NCU03367 – Nulp1-pending protein in Neurospora crassa

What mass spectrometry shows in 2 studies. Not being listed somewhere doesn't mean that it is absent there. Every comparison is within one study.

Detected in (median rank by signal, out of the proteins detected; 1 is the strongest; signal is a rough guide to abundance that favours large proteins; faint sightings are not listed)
- mycelium [no. 1700 of 3600 (1 study)]
- cultured cells [no. 1700 of 3600 (1 study)]
- conidia [no. 1800 of 3600 (1 study)]